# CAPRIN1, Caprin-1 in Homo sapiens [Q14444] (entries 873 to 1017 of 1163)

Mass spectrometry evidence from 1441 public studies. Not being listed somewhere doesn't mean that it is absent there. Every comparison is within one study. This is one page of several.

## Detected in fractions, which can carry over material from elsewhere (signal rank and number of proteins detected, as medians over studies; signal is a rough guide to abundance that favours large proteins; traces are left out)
fetal cortex cerebroids, soluble ECM fraction | #490 of 2800 (1 study)
SW480 cells, culture medium | #680 of 5100 (1 study)
kidney organoids, cellular fraction | #620 of 4100 (1 study)
myotubes, culture medium | #480 of 2500 (1 study)
cancer-associated fibroblasts, culture medium | #630 of 4100 (1 study)
HEK293 cells, cytosol | #580 of 3500 (1 study)
Huh7 cells, cytoplasm | #750 of 5700 (1 study)
HL-60 cells, SMA-resistant membranes | #370 of 1400 (1 study)
pancreatic cancer cells, culture medium | #360 of 1300 (1 study)
ASC52telo cells, extracellular vesicles | #620 of 3700 (1 study)
KM12L4a cells, culture medium | #530 of 2700 (1 study)
NCI-H2081 cells, culture medium | #380 of 1400 (1 study)
pancreatic cancer stem cells, culture medium | #380 of 1400 (1 study)
MDA-MB-231 cells, culture medium | #560 of 3000 (1 study)
HCT116 cells, culture medium | #510 of 2400 (2 studies, 340 to 680)
MDA-MB-468 cells, culture medium | #520 of 2400 (1 study)
prostate cancer cells, culture medium | #630 of 3600 (2 studies, 170 to 1100)
MDA-MB-231 cells, cytosol | #700 of 4200 (1 study)
U937 cells, culture medium | #500 of 2100 (1 study)
fibroblasts, mitochondria | #530 of 2300 (1 study)
OMM2.5 cells, extracellular vesicles | #450 of 1600 (1 study)
engineered vascular tissue, soluble extract | #1000 of 8100 (1 study)
iPSC-derived astrocytes, culture medium | #640 of 3100 (1 study)
HT-29 cells, culture medium | #540 of 2200 (1 study)
pancreatic stellate cells, culture medium | #540 of 2100 (1 study)
apoptotic bodies, extracellular vesicles | #560 of 2200 (1 study)
HEK293T cells, microsomes | #940 of 6400 (1 study)
K562 cells, lysosomal insoluble fraction | #720 of 3600 (1 study)
colorectal cancer organoids, culture medium | #730 of 3700 (1 study)
dental pulp stem cells, culture medium | #580 of 2300 (1 study)
KE-37 cells, centrosomes | #680 of 3000 (1 study)
RKO cells, culture medium | #580 of 2200 (1 study)
MIA PaCa-2 cells, membranes | #600 of 2300 (1 study)
SUIT-2 cells, culture medium | #550 of 1900 (1 study)
HD-MB03 cells, nucleus | #590 of 2200 (1 study)
HAP1 cells, nucleus | #630 of 2400 (1 study)
SH-SY5Y cells, extracellular neuromelanin-like granules | #560 of 1900 (1 study)
SiHa cells, cytoplasm | #600 of 2200 (1 study)
iPSC-derived cardiac fibroblast matrix, decellularized extracellular matrix | #990 of 5700 (1 study)
pancreatic ductal adenocarcinoma cells, secretome | #730 of 3100 (1 study)
Jurkat cells, extracellular vesicles | #890 of 4600 (1 study)
hippocampus, RIPA buffer extract | #850 of 4200 (1 study)
RPE1 cells, chromatin | #910 of 4600 (1 study)
HBEC34-KT cells, culture medium | #960 of 5000 (1 study)
HEK293 cells, mitochondria | #1100 of 6900 (3 studies, 780 to 2000)
SK-BR-3 cells, membranes | #690 of 2500 (1 study)
glioblastoma cells, mitochondria-associated membranes | #1200 of 7500 (1 study)
hippocampus, lysis buffer extract | #950 of 4300 (1 study)
HEK293 cells, culture medium | #740 of 2500 (1 study)
induced pluripotent stem cells, mitochondria-enriched membranes | #840 of 3300 (1 study)
Huh7 cells, nucleus | #950 of 4200 (1 study)
NGP cells, plasma membrane | #1100 of 5500 (1 study)
PNT2 cells, membranes | #850 of 3000 (1 study)
HUVEC, culture medium | #870 of 3100 (1 study)
kidney organoids, extracellular matrix | #1000 of 3500 (1 study)
U2OS cells, mitochondria-enriched membranes | #1100 of 3900 (1 study)
pancreatic cancer cell lines, cell surface | #1000 of 3600 (1 study)
16HBE14o- cells, microvesicles (Homo sapiens with Mycobacteroides abscessus) | #1200 of 4500 (1 study)
naive pluripotent stem cells, chromatin | #1300 of 5600 (1 study)
HEK293F cells, nucleus | #1300 of 5100 (1 study)
fibroblasts, cytosol | #1400 of 6100 (1 study)
16HBE14o- cells, microvesicles | #1100 of 3800 (1 study)
foreskin fibroblasts, cytoplasm | #1400 of 5900 (1 study)
HEK293 cells, soluble fraction | #1200 of 4300 (1 study)
bronchial epithelial cells, mucus | #1200 of 4000 (1 study)
nasal epithelial cells, mucus | #1200 of 4000 (1 study)
HEK293 cells, chromatin | #1300 of 4500 (1 study)
spinal cord, synaptoneurosomes | #1400 of 5500 (1 study)
IMR-90 cells, insoluble fraction | #1700 of 7300 (1 study)
A549 cells, early endosomes (Homo sapiens with Influenza A virus) | #1700 of 7400 (1 study)
NBL-S cells, plasma membrane | #1400 of 4800 (1 study)
fibroblasts, cytosol (Homo sapiens with Murine respirovirus) | #1600 of 5900 (1 study)
angular gyrus, sarkosyl-insoluble fraction | #1900 of 7500 (1 study)

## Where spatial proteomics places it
nucleus (UniProt gives cytoplasm and cytoplasmic ribonucleoprotein granule) | NCI-H1568 cells, NCI-H727 cells, THP-1 cells
high-density nucleosol, including ribosome | HCC827 cells, NCI-H322 cells

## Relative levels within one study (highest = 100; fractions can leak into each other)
bone cancer cell lines 100, haematopoietic and lymphoid cancer cell lines 78, esophagus cancer cell lines 67, large intestine cancer cell lines 66, down to biliary tract cancer cell lines 31
SUM149PT cells 100, BT-20 cells 77, T47D cells 75, CAL-51 cells 69, down to HCC1419 cells 44
MDA-MB-468 cells 100, HCC1599 cells 74, MDA-MB-231 cells 67, HCC2157 cells 63, down to SUM185PE cells 50
Mono-Mac-6 cells 100, MM6 cells 91, OCI-AML5 cells 83, PLB-985 cells 74, down to ML-2 cells 32
SU.86.86 cells 100, KYSE-270 cells 52, TT cells 36, COR-L24 cells 32
fractions of trophectoderm stem cells: whole 100, extracellular vesicles 34, nanovesicles 33
Hep3B cells 100, HLE cells 88, HLF cells 84, PH5CH hepatocytes 72, down to PLC/PRF/5 cells 37
BLM cells 100, SK-MEL-147 cells 92, A431 cells 84, LPS141 cells 72, down to MCF7 cells 48
SW1990 cells 100, AsPC-1 cells 72, Panc 10.05 cells 52, MIA PaCa-2 cells 51, down to HPAC cells 27
Hep3B cells 100, PH5CH-LTm cells 91, HLE cells 88, HLF cells 83, down to PLC/PRF/5 cells 37
fractions of HEK293T cells: whole 100, microsomes 70, REEP5-positive ER membrane vesicles 44

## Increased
CR-1-31-B (10 nM, 36 h) vs DMSO, in human A375 melanoma cells: 1.6x (n=4)
CR-1-31-B (10 nM, 36 h) vs DMSO, in BRAF-inhibitor-resistant human A375R melanoma cells selected with PLX4032: 1.7x (n=4)
EBV infection (2 days) vs uninfected, in primary B cells isolated from human peripheral blood and cultured: 3.1x (n=3)
EBV infection (4 days) vs uninfected, in primary B cells isolated from human peripheral blood and cultured: 3.2x (n=3)
EBV infection (7 days) vs uninfected, in primary B cells isolated from human peripheral blood and cultured: 2.7x (n=3)
EBV infection (14 days) vs uninfected, in primary B cells isolated from human peripheral blood and cultured: 2.1x (n=3)
EBV infection (28 days) vs uninfected, in primary B cells isolated from human peripheral blood and cultured: 2.1x (n=3)
triple-negative breast tumor vs matched adjacent non-tumor tissue, in surgically resected breast tissue from patients with triple-negative breast cancer: 1.7x (n=9)
TNFa-mix vs untreated, in human Caco-2 cells: 1.8x (n=6)
anti-CD3/CD28 activation with IL-2 (24 h) vs unstimulated, in human CD8+ T cells isolated from peripheral blood: 3.5x (n=3)
48 h after BCR stimulation vs before stimulation, in primary chronic lymphocytic leukemia B cells from peripheral blood of patients, cultured ex vivo: 2.1x (n=6)
96 h after BCR stimulation vs before stimulation, in primary chronic lymphocytic leukemia B cells from peripheral blood of patients, cultured ex vivo: 2.5x (n=6)
colorectal cancer tumor vs adjacent normal tissue, in colon tissue from colorectal cancer patients: 1.5x (n=45)
colorectal adenocarcinoma vs matched benign colonic mucosa, in colorectal adenocarcinoma tissue of colorectal cancer patients vs colonic mucosa of colorectal cancer patients: 1.7x (n=15)
Httex1 72Q vs Httex1 16Q, in urea-soluble insoluble fraction of human HEK293 cells transfected with huntingtin exon 1 constructs: 2.2x (n=3)
HNF4A SUMO consensus motif mutant (K365R, D367A) vs wild type, at day 9, in hepatic progenitor cells (day 9 of differentiation) derived from human embryonic stem cells: quantified only in Day 9 SUMO mutant (n=4)
25 µM mitragynine (24 h) vs DMSO vehicle, in human HT-29 colorectal adenocarcinoma cells: 1.9x (n=5)
iPSC 201B7 vs parental dermal fibroblasts, in human induced pluripotent stem cells 201B7 vs human dermal fibroblasts HDF1388 in culture: 2.7x (n=3)
lesional vs non-lesional skin of psoriasis patients, in laser-microdissected inner epidermis (excluding stratum corneum) of human skin biopsies: 1.6x (n=8)
lesional psoriasis skin vs healthy control skin, in laser-microdissected inner epidermis (excluding stratum corneum) of human skin biopsies: 1.6x (n=8)
JC polyomavirus infection (day 28) vs mock infection, in small extracellular vesicles from the supernatant of human iPSC-derived astrocytes: 1.7x (n=4)
hepatocellular carcinoma tumor vs adjacent non-tumor tissue, in liver tissue from patients with hepatocellular carcinoma: 1.9x (n=124)
classical Hodgkin lymphoma cells vs germinal centre B cells, in laser-microdissected cells from FFPE lymph node tissue of a patient with composite lymphoma: 2.1x (n=4, technical repeats)
classical Hodgkin lymphoma cells vs small lymphocytic lymphoma cells, in laser-microdissected cells from FFPE lymph node tissue of a patient with composite lymphoma: 2.9x (n=4, technical repeats)
M1 macrophages vs monocytes, in monocyte-derived myeloid cells from healthy human blood donors vs monocytes from healthy human blood donors: 1.8x (n=3)
M2 macrophages vs monocytes, in monocyte-derived myeloid cells from healthy human blood donors vs monocytes from healthy human blood donors: 2x (n=3)
stimulation (anti-CD3/CD28, IL-12, IL-18, 18 h) vs IL-2 only, in IL-2 expanded human MAIT cells isolated from blood and cultured: 1.9x (n=4)
MDA-MB-231 triple-negative breast cancer cells vs non-tumorigenic MCF-10A cells, in human MDA-MB-231 breast cancer cells vs human MCF-10A breast epithelial cells: 1.7x (n=9)
acinar cell carcinoma vs normal, in formalin-fixed paraffin-embedded pancreas tissue from people: 1.7x (n=9)
pancreatoblastoma vs normal, in formalin-fixed paraffin-embedded pancreas tissue from people: 2x (n=9)
pancreatic ductal adenocarcinoma vs normal, in formalin-fixed paraffin-embedded pancreas tissue from people: 1.5x (n=9)
crenolanib vs PDGFB, in conditioned medium of human pancreatic stellate cells: 1.7x (n=3)
12 h after enzymatic dissociation vs undissociated monolayer, in human induced pluripotent stem cell-derived retinal pigment epithelium monolayers: 1.6x (n=3)
48 h after enzymatic dissociation vs undissociated monolayer, in human induced pluripotent stem cell-derived retinal pigment epithelium monolayers: 2x (n=3)
7 days after wounding vs 1 day after wounding, in full-thickness skin biopsies from leg wounds of healthy older adults: 1.3x (n=14)
TNF plus Smac mimetic plus IDN-6556 (7 h) vs untreated, in culture supernatant of human U937 cells: 1.5x (n=4)
IDN-6556 added to TNF plus Smac mimetic (7 h), in culture supernatant of human U937 cells: 1.7x (n=4)

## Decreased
6 Gy irradiation (48 h) vs untreated, in PBRM1 knockout cells, in human 1BR3-hTERT immortalized fibroblasts: 1.5x (n=2)
gefitinib (48 h) vs untreated, both with control siRNA, in human A431 epidermoid carcinoma cells: 1.3x (n=3)
gefitinib (48 h) vs untreated, both with BCL6 siRNA, in human A431 epidermoid carcinoma cells: 1.4x (n=3)
actinomycin D + nutlin-3a vs untreated, in human A549 lung carcinoma cells (lysate): 1.5x (n=3)
interferon alpha (500 U/mL, 16 h) vs untreated, in eGFP-expressing cells, in human A549 cells with doxycycline-induced expression of a V5-tagged protein: 1.7x (n=3)
TWS119 (7 µmol/L) vs DMSO, in chronically stimulated human primary CD8+ T cells expanded in culture: 3.1x (n=3)
cortical organoids (IDMA medium) vs undifferentiated iPSCs, in 10-week cortical organoids differentiated from human induced pluripotent stem cells vs human induced pluripotent stem cells (UCLiOO017-A-1 line): 3.1x (n=3)
cortical organoids (BrainPhys medium) vs undifferentiated iPSCs, in 10-week cortical organoids differentiated from human induced pluripotent stem cells vs human induced pluripotent stem cells (UCLiOO017-A-1 line): 5.6x (n=3)
FBL knockdown vs scrambled control, 96 h, in cultured human cells: 1.5x (n=3)
30 days of differentiation vs undifferentiated stem cells, in human neocortex-derived neuroepithelial stem cell cultures: 1.9x (n=3)
60 days of differentiation vs undifferentiated stem cells, in human neocortex-derived neuroepithelial stem cell cultures: 1.8x (n=3)
90 days of differentiation vs undifferentiated stem cells, in human neocortex-derived neuroepithelial stem cell cultures: 2.1x (n=3)
120 days of differentiation vs undifferentiated stem cells, in human neocortex-derived neuroepithelial stem cell cultures: 2.2x (n=2)
WEHI-092 (10 µM, 6 h) vs DMSO, in human DLD-1 colorectal cancer cells: 1.7x (n=5)
WEHI-092 (6 h) vs DMSO, in human DLD-1 colorectal adenocarcinoma cells: 1.7x (n=5)
embryoid body differentiation vs undifferentiated stem cells, in embryoid bodies differentiated from human H9 embryonic stem cells vs human H9 embryonic stem cells: 1.6x (n=3)
embryoid body differentiation vs undifferentiated stem cells, in embryoid bodies differentiated from human HS980 embryonic stem cells vs human HS980 embryonic stem cells: 1.4x (n=3)
orthochromatic stage vs polychromatophilic stage, in FACS-sorted erythroid cells from in vitro differentiation of human CD34+ hematopoietic stem and progenitor cells: 2x (n=4)
Alzheimer's disease (Braak 4-6) vs non-demented controls (Braak 0-3), in frontal cortex tissue homogenates from human donors: 1.5x (n=30)
cerebral amyloid angiopathy vs non-demented controls (Braak 0-3), in frontal cortex tissue homogenates from human donors: 1.7x (n=5)
HSV-1 infection 72 h vs 0 h, in human gingival fibroblasts cultured in vitro: 1.6x (n=3)
MRPS27 knockout vs wild type, in human HEK293 cells: 3x (n=4)